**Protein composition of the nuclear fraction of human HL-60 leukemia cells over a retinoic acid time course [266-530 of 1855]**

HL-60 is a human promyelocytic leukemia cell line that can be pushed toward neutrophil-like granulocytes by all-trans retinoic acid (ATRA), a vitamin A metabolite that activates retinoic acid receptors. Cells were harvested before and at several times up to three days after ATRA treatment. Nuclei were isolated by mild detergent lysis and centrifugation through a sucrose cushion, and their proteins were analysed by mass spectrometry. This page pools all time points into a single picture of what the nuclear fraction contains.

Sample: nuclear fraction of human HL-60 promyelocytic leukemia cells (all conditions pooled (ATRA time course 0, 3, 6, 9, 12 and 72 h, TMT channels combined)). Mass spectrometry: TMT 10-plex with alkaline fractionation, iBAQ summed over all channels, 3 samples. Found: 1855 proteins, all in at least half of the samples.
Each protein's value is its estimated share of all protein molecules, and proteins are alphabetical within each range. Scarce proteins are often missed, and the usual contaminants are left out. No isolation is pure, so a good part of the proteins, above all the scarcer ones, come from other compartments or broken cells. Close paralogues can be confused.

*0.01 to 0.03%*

| Gene name | Protein name | Known location |
| --- | --- | --- |
| ACAT1 | Acetyl-CoA acetyltransferase, mitochondrial | mitochondrion |
| ACTL6A | Actin-like protein 6A | nucleus |
| ANP32B | Acidic leucine-rich nuclear phosphoprotein 32 family member B | nucleus and cytoplasm |
| APRT | Adenine phosphoribosyltransferase | cytoplasm |
| ARHGAP4 | Rho GTPase-activating protein 4 | cytoplasm |
| ARHGDIA | Rho GDP-dissociation inhibitor 1 | cytoplasm |
| ARHGEF2 | Rho guanine nucleotide exchange factor 2 | cytoplasm and cytoskeleton |
| ARPC1B | Actin-related protein 2/3 complex subunit 1B | cytoplasm and cytoskeleton |
| ARPC2 | Actin-related protein 2/3 complex subunit 2 | cytoplasm and cytoskeleton |
| ARPC3 | Actin-related protein 2/3 complex subunit 3 | cytoplasm and cytoskeleton |
| ATAD3A/ATAD3B | ATPase family AAA domain-containing protein 3A | mitochondrion |
| ATP5F1B | ATP synthase F(1) complex subunit beta, mitochondrial | mitochondrion |
| ATP5F1D | ATP synthase F(1) complex subunit delta, mitochondrial | mitochondrion |
| ATP5IF1 | ATPase inhibitor, mitochondrial | mitochondrion |
| ATP5PD | ATP synthase peripheral stalk subunit d, mitochondrial | mitochondrion |
| BANF1 | Barrier-to-autointegration factor | nucleus and chromosome |
| BMI1 | Polycomb complex protein BMI-1 | nucleus and cytoplasm |
| BRK1 | Protein BRICK1 | cytoplasm and cytoskeleton |
| BUB3 | Mitotic checkpoint protein BUB3 | nucleus and chromosome |
| BZW2 | eIF5-mimic protein 1 | cytoplasm |
| CACYBP | Calcyclin-binding protein | nucleus and cytoplasm |
| CANX | Calnexin | endoplasmic reticulum and mitochondrion |
| CAPZB | F-actin-capping protein subunit beta | cytoplasm and cytoskeleton |
| CBFB | Core-binding factor subunit beta | nucleus |
| CCDC124 | Coiled-coil domain-containing protein 124 | cytoplasm and cytoskeleton |
| CCT2 | T-complex protein 1 subunit beta | cytoplasm |
| CCT4 | T-complex protein 1 subunit delta | cytoplasm and melanosome |
| CCT8 | T-complex protein 1 subunit theta | cytoplasm and cytoskeleton |
| CDC16 | Cell division cycle 16 |  |
| CDV3 | Protein CDV3 homolog | cytoplasm |
| CEBPE | CCAAT/enhancer-binding protein epsilon | nucleus |
| CGGBP1 | CGG triplet repeat-binding protein 1 | nucleus |
| CHAF1B | Chromatin assembly factor 1 subunit B | nucleus and cytoplasm |
| CHAMP1 | Chromosome alignment-maintaining phosphoprotein 1 | nucleus and chromosome |
| CLIC1 | Chloride intracellular channel protein 1 | nucleus and cytoplasm |
| COX4I1 | Cytochrome c oxidase subunit 4 isoform 1, mitochondrial | mitochondrion |
| CS | Citrate synthase, mitochondrial | mitochondrion |
| CUTC | Copper homeostasis protein cutC homolog | cytoplasm and nucleus |
| DAD1 | Dolichyl-diphosphooligosaccharide--protein glycosyltransferase subunit DAD1 | endoplasmic reticulum |
| DARS1 | Aspartate--tRNA ligase, cytoplasmic | cytoplasm and cytosol |
| DCUN1D1/DCUN1D2 | DCN1-like protein 1 | nucleus and cytoplasm |
| DDB1 | DNA damage-binding protein 1 | cytoplasm and nucleus |
| DDX3X | ATP-dependent RNA helicase DDX3X | cell membrane and nucleus |
| DHX9 | ATP-dependent RNA helicase A | nucleus and nucleoplasm |
| DNM2 | Dynamin-2 | cytoplasm and cytoskeleton |
| DNMT1 | DNA (cytosine-5)-methyltransferase 1 | nucleus |
| DYNC1H1 | Cytoplasmic dynein 1 heavy chain 1 | cytoplasm and cytoskeleton |
| DYNC1I2 | Cytoplasmic dynein 1 intermediate chain 2 | cytoplasm and cytoskeleton |
| DYNLL1/DYNLL2 | Dynein light chain 1, cytoplasmic | cytoplasm and cytoskeleton |
| EBNA1BP2 | Probable rRNA-processing protein EBP2 | nucleus and nucleolus |
| EIF1AX/EIF1AY | Eukaryotic translation initiation factor 1A, X-chromosomal | cytoplasm |
| EIF2S1 | Eukaryotic translation initiation factor 2 subunit 1 | cytoplasm and stress granule |
| EIF2S2 | Eukaryotic translation initiation factor 2 subunit 2 | cytoplasm and cytosol |
| EIF2S3/EIF2S3B | Eukaryotic translation initiation factor 2 subunit 3 | cytoplasm and cytosol |
| EIF4A1 | Eukaryotic initiation factor 4A-I | cytoplasm and perinuclear region |
| EIF4A3 | Eukaryotic initiation factor 4A-III | nucleus and cytoplasm |
| EIF4H | Eukaryotic translation initiation factor 4H | cytoplasm and perinuclear region |
| ELAVL1 | ELAV-like protein 1 | cytoplasm and nucleus |
| ELMO1 | Engulfment and cell motility protein 1 | cytoplasm and cell membrane |
| ELOB | Elongin-B | nucleus |
| EMD | Emerin | nucleus |
| EMG1 | Ribosomal RNA small subunit methyltransferase NEP1 | nucleus and nucleolus |
| ENY2 | Transcription and mRNA export factor ENY2 | nucleus and nucleoplasm |
| EPRS1 | Bifunctional glutamate/proline--tRNA ligase | cytoplasm and cytosol |
| EPX | Eosinophil peroxidase | cytoplasmic granule |
| ETFA | Electron transfer flavoprotein subunit alpha, mitochondrial | mitochondrion |
| ETFB | Electron transfer flavoprotein subunit beta | mitochondrion |
| EWSR1 | RNA-binding protein EWS | nucleus and cytoplasm |
| FABP5 | Fatty acid-binding protein 5 | cytoplasm and nucleus |
| FERMT3 | Fermitin family homolog 3 | cell projection and podosome |
| FN1 | Fibronectin | secreted and extracellular space |
| GATAD2A | Transcriptional repressor p66-alpha | nucleus and chromosome |
| GNL3 | Guanine nucleotide-binding protein-like 3 | nucleus and nucleolus |
| GPI | Glucose-6-phosphate isomerase | cytoplasm and secreted |
| H1-3 | Histone H1.3 | nucleus and chromosome |
| H2BC21/H2BC3/H2BC17/… | Histone H2B type 2-E | nucleus and chromosome |
| HADHA | Trifunctional enzyme subunit alpha, mitochondrial | mitochondrion |
| HADHB | Trifunctional enzyme subunit beta, mitochondrial | mitochondrion and endoplasmic reticulum |
| HDAC2 | Histone deacetylase 2 | nucleus and cytoplasm |
| HLA-B | HLA class I histocompatibility antigen, B alpha chain | cell membrane and endoplasmic reticulum |
| HMGB3 | High mobility group protein B3 | nucleus and chromosome |
| HNRNPA0 | Heterogeneous nuclear ribonucleoprotein A0 | nucleus |
| HNRNPDL | Heterogeneous nuclear ribonucleoprotein D-like | nucleus and cytoplasm |
| HNRNPL | Heterogeneous nuclear ribonucleoprotein L | nucleus and nucleoplasm |
| HNRNPR | Heterogeneous nuclear ribonucleoprotein R | nucleus and microsome |
| HNRNPU | Heterogeneous nuclear ribonucleoprotein U |  |
| HNRNPUL2 | Heterogeneous nuclear ribonucleoprotein U-like protein 2 | nucleus |
| HSD17B12 | Very-long-chain 3-oxoacyl-CoA reductase | endoplasmic reticulum |
| HSP90AA1 | Heat shock protein HSP 90-alpha | nucleus and cytoplasm |
| HSP90B1 | Endoplasmin | endoplasmic reticulum and sarcoplasmic reticulum lumen |
| HSPA5 | Endoplasmic reticulum chaperone BiP | endoplasmic reticulum and melanosome |
| ILF3 | Interleukin enhancer-binding factor 3 | nucleus and nucleolus |
| IMP4 | U3 small nucleolar ribonucleoprotein protein IMP4 | nucleus and nucleolus |
| IMPDH2 | Inosine-5'-monophosphate dehydrogenase 2 | cytoplasm and nucleus |
| KCNAB2 | Voltage-gated potassium channel subunit beta-2 | cytoplasm and membrane |
| KHSRP | Far upstream element-binding protein 2 | nucleus and cytoplasm |
| LCP1 | Plastin-2 | cytoplasm and cytoskeleton |
| LDHA | L-lactate dehydrogenase A chain | cytoplasm |
| LDHB | L-lactate dehydrogenase B chain | cytoplasm and mitochondrion |
| LMNA | Prelamin-A/C | nucleus and nucleoplasm |
| LRRC59 | Leucine-rich repeat-containing protein 59 | microsome membrane and endoplasmic reticulum |
| LSM14A/LSM14B | Protein LSM14 homolog A | cytoplasm and p-body |
| LSM8 | U6 snRNA-associated Sm-like protein LSm8 | nucleus |
| LYZ | Lysozyme C | secreted |
| MAFG | Transcription factor MafG | nucleus |
| MAGT1 | Dolichyl-diphosphooligosaccharide--protein glycosyltransferase subunit MAGT1 | cell membrane and endoplasmic reticulum |
| MAPRE1 | Microtubule-associated protein RP/EB family member 1 | cytoplasm and cytoskeleton |
| MATR3 | Matrin-3 | nucleus |
| MCTS1/MCTS2 | Malignant T-cell-amplified sequence 1 | cytoplasm |
| MDH1 | Malate dehydrogenase, cytoplasmic | cytoplasm and cytosol |
| MESD | LRP chaperone MESD | endoplasmic reticulum |
| MGMT | Methylated-DNA--protein-cysteine methyltransferase | nucleus |
| MNDA | Myeloid cell nuclear differentiation antigen | nucleus and cytoplasm |
| MORF4L1 | Mortality factor 4-like protein 1 | nucleus |
| MORF4L2 | Mortality factor 4-like protein 2 | nucleus |
| MRE11 | Double-strand break repair protein MRE11 | nucleus and chromosome |
| MRFAP1 | MORF4 family-associated protein 1 | nucleus and cytoplasm |
| MSH2 | DNA mismatch repair protein Msh2 | nucleus and chromosome |
| MYBBP1A | Myb-binding protein 1A | cytoplasm and nucleus |
| MYL6 | Myosin light polypeptide 6 |  |
| NACA | Nascent polypeptide-associated complex subunit alpha | cytoplasm and nucleus |
| NAP1L4 | Nucleosome assembly protein 1-like 4 | nucleus and cytoplasm |
| NASP | Nuclear autoantigenic sperm protein | cytoplasm and nucleus |
| NCOA5 | Nuclear receptor coactivator 5 | nucleus |
| NDUFA13 | NADH dehydrogenase [ubiquinone] 1 alpha subcomplex subunit 13 | mitochondrion and nucleus |
| NDUFB10 | NADH dehydrogenase [ubiquinone] 1 beta subcomplex subunit 10 | mitochondrion |
| NOC2L | Nucleolar complex protein 2 homolog | nucleus and nucleoplasm |
| NOP58 | Nucleolar protein 58 | nucleus and nucleolus |
| NPM3 | Nucleoplasmin-3 | nucleus and nucleolus |
| NUCKS1 | Nuclear ubiquitous casein and cyclin-dependent kinase substrate 1 | nucleus and chromosome |
| NUDT21 | Cleavage and polyadenylation specificity factor subunit 5 | nucleus and cytoplasm |
| NUP210 | Nuclear pore membrane glycoprotein 210 | nucleus and nuclear pore complex |
| NUP58 | Nucleoporin p58/p45 | nucleus and nuclear pore complex |
| NUP93 | Nuclear pore complex protein Nup93 | nucleus and nuclear pore complex |
| OARD1 | ADP-ribose glycohydrolase OARD1 | nucleus and nucleoplasm |
| OCIAD1 | OCIA domain-containing protein 1 | endosome |
| PABPC3/PABPC1 | Polyadenylate-binding protein 3 | cytoplasm |
| PAXX | Protein PAXX | nucleus and chromosome |
| PCBP2 | Poly(rC)-binding protein 2 | nucleus and cytoplasm |
| PDCD5 | Programmed cell death protein 5 |  |
| PDIA5 | Protein disulfide-isomerase A5 | endoplasmic reticulum |
| PDIA6 | Protein disulfide-isomerase A6 | endoplasmic reticulum and cell membrane |
| PDS5A | Sister chromatid cohesion protein PDS5 homolog A | nucleus |
| PDS5B | Sister chromatid cohesion protein PDS5 homolog B | nucleus |
| PEBP1 | Phosphatidylethanolamine-binding protein 1 | cytoplasm |
| PHF5A | PHD finger-like domain-containing protein 5A | nucleus |
| PNKP | Bifunctional polynucleotide phosphatase/kinase | nucleus and chromosome |
| PNN | Pinin | nucleus and cell junction |
| POLD3 | DNA polymerase delta subunit 3 | cytoplasm and nucleus |
| POLE3 | DNA polymerase epsilon subunit 3 | nucleus |
| POLR1E | DNA-directed RNA polymerase I subunit RPA49 | nucleus and nucleolus |
| POLR2E | DNA-directed RNA polymerases I, II, and III subunit RPABC1 | nucleus and nucleolus |
| PPAN | Suppressor of SWI4 1 homolog | nucleus and nucleolus |
| PPP1CA | Serine/threonine-protein phosphatase PP1-alpha catalytic subunit | cytoplasm and nucleus |
| PRDX2 | Peroxiredoxin-2 | cytoplasm |
| PRG2 | Bone marrow proteoglycan | secreted and cytoplasmic vesicle |
| PRKCSH | Glucosidase 2 subunit beta | endoplasmic reticulum |
| PSMA3 | Proteasome subunit alpha type-3 | cytoplasm and nucleus |
| PSMA4 | Proteasome subunit alpha type-4 | cytoplasm and nucleus |
| PTBP1 | Polypyrimidine tract-binding protein 1 | nucleus |
| PTGES3 | Prostaglandin E synthase 3 | cytoplasm |
| RAB11A/RAB11B | Ras-related protein Rab-11A | cell membrane and endosome membrane |
| RAB1A | Ras-related protein Rab-1A | Golgi and endoplasmic reticulum |
| RAB5C | Ras-related protein Rab-5C | cell membrane and early endosome membrane |
| RABGAP1L | Rab GTPase-activating protein 1-like, isoform 10 |  |
| RAD21 | Double-strand-break repair protein rad21 homolog | nucleus and chromosome |
| RAD23B | UV excision repair protein RAD23 homolog B | nucleus and cytoplasm |
| RAD50 | DNA repair protein RAD50 | nucleus and chromosome |
| RANGAP1 | Ran GTPase-activating protein 1 | cytoplasm and nucleus |
| RBM14 | RNA-binding protein 14 | nucleus and nucleolus |
| RBM8A | RNA-binding protein 8A | nucleus and cytoplasm |
| RCC2 | Protein RCC2 | nucleus and nucleolus |
| RHOA/RHOC | Transforming protein RhoA | cell membrane and cytoplasm |
| RNASEH2A | Ribonuclease H2 subunit A | nucleus |
| RPA1 | Replication protein A 70 kDa DNA-binding subunit | nucleus and pml body |
| RPA2 | Replication protein A 32 kDa subunit | nucleus and pml body |
| RPF2 | Ribosome production factor 2 homolog | nucleus and nucleolus |
| RPL12 | Large ribosomal subunit protein uL11 | cytoplasm |
| RPL14 | Large ribosomal subunit protein eL14 | cytoplasm |
| RPL27A | Large ribosomal subunit protein uL15 | cytoplasm |
| RPL5 | Large ribosomal subunit protein uL18 | cytoplasm and nucleus |
| RPL7 | Large ribosomal subunit protein uL30 | cytoplasm |
| RPL7L1 | Ribosomal protein uL30-like |  |
| RPN2 | Dolichyl-diphosphooligosaccharide--protein glycosyltransferase subunit 2 | endoplasmic reticulum |
| RPRD1A | Regulation of nuclear pre-mRNA domain-containing protein 1A | nucleus |
| RPRD1B | Regulation of nuclear pre-mRNA domain-containing protein 1B | nucleus |
| RPS10/RPS10P5 | Small ribosomal subunit protein eS10 | cytoplasm and nucleus |
| RPS13 | Small ribosomal subunit protein uS15 | cytoplasm and nucleus |
| RPS15A | Small ribosomal subunit protein uS8 | cytoplasm and nucleus |
| RPS21 | Small ribosomal subunit protein eS21 | cytoplasm and cytosol |
| RPS23 | Small ribosomal subunit protein uS12 | cytoplasm and cytosol |
| RPS5 | Small ribosomal subunit protein uS7 | cytoplasm and nucleus |
| RPS9 | Small ribosomal subunit protein uS4 | cytoplasm and nucleus |
| RPSA | Small ribosomal subunit protein uS2 | cell membrane and cytoplasm |
| RRP1 | Ribosomal RNA processing protein 1 homolog A | nucleus and nucleolus |
| RRP7A/RRP7BP | Ribosomal RNA-processing protein 7 homolog A | nucleus and nucleolus |
| RRP9 | U3 small nucleolar RNA-interacting protein 2 | nucleus and nucleolus |
| RUNX3 | Runt-related transcription factor 3 | nucleus and cytoplasm |
| RUVBL1 | RuvB-like 1 | nucleus and nucleoplasm |
| S100A11 | Protein S100-A11 | cytoplasm and nucleus |
| SEC61A1 | Protein transport protein Sec61 subunit alpha isoform 1 | endoplasmic reticulum |
| SEC62 | Translocation protein SEC62 | endoplasmic reticulum |
| SEPTIN9 | Septin-9 | cytoplasm and cytoskeleton |
| SF3A2 | Splicing factor 3A subunit 2 | nucleus |
| SF3B2 | Splicing factor 3B subunit 2 | nucleus |
| SH3BGRL3 | SH3 domain-binding glutamic acid-rich-like protein 3 | cytoplasm and cytosol |
| SH3BP1/BARGIN | SH3 domain-binding protein 1 | cell projection and cell junction |
| SKP1 | S-phase kinase-associated protein 1 |  |
| SMARCA4 | SWI/SNF-related matrix-associated actin-dependent regulator of chromatin subfamily A member 4 | nucleus |
| SMARCB1 | SWI/SNF-related matrix-associated actin-dependent regulator of chromatin subfamily B member 1 | nucleus |
| SMARCD2 | SWI/SNF-related matrix-associated actin-dependent regulator of chromatin subfamily D member 2 | nucleus |
| SMCHD1 | Structural maintenance of chromosomes flexible hinge domain-containing protein 1 | chromosome |
| SNRNP70 | U1 small nuclear ribonucleoprotein 70 kDa | nucleus and nucleoplasm |
| SNRPA1 | U2 small nuclear ribonucleoprotein A' | nucleus |
| SNRPB2 | U2 small nuclear ribonucleoprotein B'' | nucleus |
| SOD1 | Superoxide dismutase [Cu-Zn] | cytoplasm and nucleus |
| SPCS2 | Signal peptidase complex subunit 2 | endoplasmic reticulum |
| SRPRA | Signal recognition particle receptor subunit alpha | endoplasmic reticulum |
| SRPRB | Signal recognition particle receptor subunit beta | endoplasmic reticulum |
| SRSF10 | Serine/arginine-rich splicing factor 10 | nucleus and cytoplasm |
| SRSF3 | Serine/arginine-rich splicing factor 3 | nucleus and cytoplasm |
| SRSF9 | Serine/arginine-rich splicing factor 9 | nucleus |
| SSRP1 | FACT complex subunit SSRP1 | nucleus and nucleolus |
| STAG2 | Cohesin subunit SA-2 | nucleus and chromosome |
| STT3B | Dolichyl-diphosphooligosaccharide--protein glycosyltransferase subunit STT3B | endoplasmic reticulum |
| TALDO1 | Transaldolase | nucleus and cytoplasm |
| TARDBP | TAR DNA-binding protein 43 | nucleus and cytoplasm |
| TCERG1 | Transcription elongation regulator 1 | nucleus |
| TECR | Very-long-chain enoyl-CoA reductase | endoplasmic reticulum |
| TKT | Transketolase |  |
| TMEM109 | Voltage-gated monoatomic cation channel TMEM109 | nucleus and endoplasmic reticulum |
| TMEM33 | Transmembrane protein 33 | endoplasmic reticulum and melanosome |
| TOMM40 | Mitochondrial import receptor subunit TOM40 homolog | mitochondrion |
| TOP1 | DNA topoisomerase 1 | nucleus and nucleolus |
| TOP2A | DNA topoisomerase 2-alpha | cytoplasm and nucleus |
| TOR1AIP1 | Torsin-1A-interacting protein 1 | nucleus |
| TPR | Nucleoprotein TPR | nucleus and nuclear pore complex |
| TRAPPC3 | Trafficking protein particle complex subunit 3 | Golgi and endoplasmic reticulum |
| TUBB/TUBB2B/TUBB2A/… | Tubulin beta chain | cytoplasm and cytoskeleton |
| TUFM | Elongation factor Tu, mitochondrial | mitochondrion |
| TXLNA | Alpha-taxilin |  |
| UBE2M | NEDD8-conjugating enzyme Ubc12 |  |
| UBE2N/UBE2NL | Ubiquitin-conjugating enzyme E2 N | nucleus and cytoplasm |
| UQCRFS1/UQCRFS1P1 | Cytochrome b-c1 complex subunit Rieske, mitochondrial | mitochondrion |
| UQCRQ | Cytochrome b-c1 complex subunit 8 | mitochondrion |
| VAMP8 | Vesicle-associated membrane protein 8 | lysosome and early endosome membrane |
| VAPA | Vesicle-associated membrane protein-associated protein A | endoplasmic reticulum and cell membrane |
| VARS1 | Valine--tRNA ligase |  |
| VDAC2 | Non-selective voltage-gated ion channel VDAC2 | mitochondrion and membrane |
| VDAC3 | Non-selective voltage-gated ion channel VDAC3 | mitochondrion and membrane |
| VIM | Vimentin | cytoplasm and cytoskeleton |
| VPS25 | Vacuolar protein-sorting-associated protein 25 | cytoplasm and endosome membrane |
| VPS29 | Vacuolar protein sorting-associated protein 29 | cytoplasm and membrane |
| VRK1 | Serine/threonine-protein kinase VRK1 | nucleus and cytoplasm |
| WASF2 | Actin-binding protein WASF2 | cytoplasm and cytoskeleton |
| WIPF1 | WAS/WASL-interacting protein family member 1 | cytoplasmic vesicle and cytoplasm |
| XRCC1 | DNA repair protein XRCC1 | nucleus and chromosome |
| XRCC5 | X-ray repair cross-complementing protein 5 | nucleus and nucleolus |
| XRCC6 | X-ray repair cross-complementing protein 6 | nucleus and chromosome |
| YWHAB | 14-3-3 protein beta/alpha | cytoplasm and melanosome |
| YWHAE | 14-3-3 protein epsilon | nucleus and cytoplasm |
| YWHAG | 14-3-3 protein gamma | cytoplasm and cytosol |
| ZNF24 | Zinc finger protein 24 | nucleus |

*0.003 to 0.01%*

| Gene | Name | Known location |
| --- | --- | --- |
| ELOC | Elongin-C | nucleus |
| RBM34 | RNA-binding protein 34 | nucleus and nucleolus |